PCGF5 (Polycomb group RING finger protein 5) in Homo sapiens

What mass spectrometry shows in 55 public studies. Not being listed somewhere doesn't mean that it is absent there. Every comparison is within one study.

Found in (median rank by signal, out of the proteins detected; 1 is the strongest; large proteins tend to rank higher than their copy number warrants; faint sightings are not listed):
• HepG2 cells [no. 4300 of 8400 (2 studies, 4200 to 4400)]
• OCI-Ly1 cells [no. 4300 of 7900 (1 study)]
• THP-1 macrophages (Homo sapiens with Vaccinia virus) [no. 4200 of 7200 (1 study)]
• THP-1 macrophages [no. 4200 of 7100 (1 study)]
• A549 cells [no. 4500 of 7900 (1 study)]
• Flp-In 293 cells [no. 4500 of 7700 (1 study)]
• MCF7 cells [no. 4300 of 6600 (1 study)]
• colorectal cancer organoids [no. 4300 of 6400 (1 study)]
• RC-K8 cells [no. 4800 of 7800 (1 study)]
• HCT116 cells [no. 4500 of 6700 (1 study)]
• HMy2.C1R cells [no. 4900 of 7700 (1 study)]
• LM2 cells [no. 4900 of 7400 (1 study)]
• HEK293 Flp-In cells [no. 5200 of 8400 (1 study)]
• hTERT RPE-1 cells [no. 4800 of 7100 (1 study)]
• HEK293 cells [no. 5500 of 9200 (3 studies, 4500 to 6900)]
• U2OS cells [no. 5300 of 8300 (2 studies, 4000 to 6600)]
• KYSE-270 cells [no. 5400 of 8300 (1 study)]
• HT-1080 cells [no. 5600 of 8900 (1 study)]
• iPSC-derived macrophages [no. 5700 of 9100 (1 study)]
• NALM-6 cells [no. 5500 of 8100 (1 study)]
• JJN-3 cells [no. 5600 of 8400 (1 study)]
• NCI-H929 cells [no. 5800 of 8500 (1 study)]
• T-REx-293 cells [no. 6100 of 8900 (1 study)]
• lymphoma cell lines [no. 6200 of 9100 (1 study)]
• Huh7 cells [no. 6900 of 11000 (1 study)]
• MDA-MB-468 cells [no. 7400 of 11000 (1 study)]
• 1321N1 cells [no. 7500 of 11000 (1 study)]

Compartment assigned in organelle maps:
• nucleus [U2OS cells, NCI-H1568 cells, NCI-H1975 cells, NCI-H2009 cells, NCI-H727 cells, Flp-In 293 cells, HEK293 cells]
• nucleosol [HCC827 cells, MCF7 cells, NCI-H322 cells]

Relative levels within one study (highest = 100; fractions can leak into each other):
• LCC2 cells 100, HCC1569 cells 87, SK-BR-3 cells 70, MCF7 cells 69, down to BT-549 cells 42
• CAL-51 cells 100, T47D cells 82, SUM149PT cells 68, HCC1143 cells 61, down to HCC1419 cells 21
• HCC1599 cells 100, MDA-MB-468 cells 66, SUM185PE cells 59, MDA-MB-231 cells 58, down to MDA-MB-453 cells 27
• HPB-ALL cells 100, DND-41 cells 88, P12-ICHIKAWA cells 73, NALL-1 cells 70, down to ALL-PO cells 25

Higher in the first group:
• interferon gamma vs untreated, in cultured human cardiac endothelial cells: quantified only in Cardiac IFNγ (n=3)
• covalent PIN1 inhibitor CL41 vs DMSO, in cultured human cells: 1.4× (n=2)
• covalent PIN1 inhibitor CL71 vs DMSO, in cultured human cells: 1.4× (n=2)
• Sendai virus (8 h) vs uninfected, in human fibroblast cells: 1.4× (n=2)
• BRG1 knockout after 8 months vs early time point, in human HCT116 colorectal cancer cells: 1.5× (n=2)
• C6L-deleted vs wild-type vaccinia virus infection (12 h), in human HFFF-TERT fibroblasts: 1.8× (n=3)
• day 7 of differentiation vs day 0 iPSCs, in human Ff-I01 iPSCs differentiated into hepatocyte-like cells in 2D culture: 3.3× (n=3)
• day 9 of differentiation vs day 0 iPSCs, in human Ff-I01 iPSCs differentiated into hepatocyte-like cells in 2D culture: 3.6× (n=3)
• day 11 of differentiation vs day 0 iPSCs, in human Ff-I01 iPSCs differentiated into hepatocyte-like cells in 2D culture: 2.5× (n=3)
• CDS2 knockout vs control sgRNA, in human K562 leukemia cells: 1.9× (n=4)
• 100 nM CG-428 (2 h) vs DMSO, in human KM-12 colorectal cancer cells: 1.7× (n=3)
• differentiation day 1 (24 h) vs proliferating myoblasts (day -1), in immortalized human KM155C25 skeletal muscle satellite cells: 1.3× (n=3)
• differentiation day 2 (48 h) vs proliferating myoblasts (day -1), in immortalized human KM155C25 skeletal muscle satellite cells: 1.3× (n=3)
• large cell neuroendocrine carcinoma vs adenocarcinoma, in early-stage non-small cell lung cancer tumours: 1.4× (n=10)
• heat-inactivated MVA (12 h) vs mock-infected (12 h), in PMA-differentiated human THP-1 macrophages: 1.5× (n=2)
• olaparib vs DMSO, both ARH3 knockout with 90 min H2O2, in chromatin fraction of human U2OS ARH3 knockout cells: 2.5× (n=4)

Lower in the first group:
• EBV infection (7 days) vs uninfected, in primary B cells isolated from human peripheral blood and cultured: 1.5× (n=3)
• EBV infection (14 days) vs uninfected, in primary B cells isolated from human peripheral blood and cultured: 1.5× (n=3)
• FBL knockdown vs scrambled control, 96 h, in cultured human cells: 1.3× (n=3)
• acetaminophen vs DMSO vehicle, in human HepG2 hepatoma cells: 1.5× (n=3)
• diclofenac vs DMSO vehicle, in human HepG2 hepatoma cells: 1.5× (n=3)
• iPSC 201B7 vs parental dermal fibroblasts, in human induced pluripotent stem cells 201B7 vs human dermal fibroblasts HDF1388 in culture: quantified only in Fibroblasts (n=3)
• heat shock (0 h recovery) vs mock shock, in NP-40-soluble proteins of human K562 cells: 3.4× (n=3)
• heat shock (1 h recovery) vs mock shock, in NP-40-soluble proteins of human K562 cells: 3.2× (n=3)
• palbociclib (7 days) vs DMSO, in serum-containing medium, in human MDA-MB-231 breast cancer cells: 1.5× (n=2)
• palbociclib (7 days) vs DMSO, serum-free medium for the last 24 h, in human MDA-MB-231 breast cancer cells: 1.7× (n=3)
• E14 (1 µM, 18 h) vs DMSO, in human MM.1S multiple myeloma cells: 1.9× (n=4)
• 5 uM brequinar (7 days) vs DMSO, in human PaTu-8902 pancreatic cancer cells: 1.3× (n=3)
• differentiated vs undifferentiated, wild type, in human SH-SY5Y neuroblastoma cells: quantified only in Undiff WT (n=3)
• differentiation for 10 days vs undifferentiated, wild type, in human SH-SY5Y neuroblastoma cells: 1.7× (n=3)

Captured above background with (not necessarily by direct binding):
• RING1B pull-down vs IgG control, cycling cells, in anti-RING1B pull-downs from human fibroblasts vs anti-IgG pull-downs from human fibroblasts: quantified only in Cycling RING1B (n=3)
• RING1B pull-down vs IgG control, quiescent cells, in anti-RING1B pull-downs from human fibroblasts vs anti-IgG pull-downs from human fibroblasts: quantified only in Quiescent RING1B (n=3)

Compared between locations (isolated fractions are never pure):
• nuclear fraction vs cytoplasmic fraction, in Homo sapiens HEK293F cells: quantified only in nucleus input (n=4)
• nucleus vs whole cell input, in human neural stem cells: 3.2× higher (n=4)
• nucleus vs cytosol, in human neural stem cells: 2.5× higher (n=4)